Cricetulus griseus I79_023568 (ATP synthase subunit b)

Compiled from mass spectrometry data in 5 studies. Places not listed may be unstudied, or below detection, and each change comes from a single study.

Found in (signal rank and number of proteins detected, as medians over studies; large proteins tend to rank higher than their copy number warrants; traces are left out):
* V79 cells; no. 400 of 2200 (1 study)
* CHO-K1GS cells; no. 900 of 4700 (1 study)
* CHO-K1 cells; no. 1000 of 4400 (3 studies, 720 to 2100)

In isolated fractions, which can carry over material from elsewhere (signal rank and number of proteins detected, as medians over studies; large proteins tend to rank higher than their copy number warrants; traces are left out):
* CHO cells, subcellular fractions pooled; no. 740 of 4600 (1 study)